== Homo sapiens IGHV7-4-1 (Immunoglobulin heavy variable 7-4-1) [A0A0J9YVY3] ==

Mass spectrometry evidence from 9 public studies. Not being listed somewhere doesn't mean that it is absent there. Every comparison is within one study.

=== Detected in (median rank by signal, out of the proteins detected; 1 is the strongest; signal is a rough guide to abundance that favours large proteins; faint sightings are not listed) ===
blood plasma; no. 250 of 510 (7 studies, 130 to 770)
urine; no. 1400 of 2300 (1 study)

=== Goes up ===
stage T1 grade 2-3 vs stage Ta grade 1 tumours [urothelial bladder cancer tissue from patients]: 10x (n=6)
stage T2-T3 grade 3 vs stage Ta grade 1 tumours [urothelial bladder cancer tissue from patients]: 7.9x (n=6)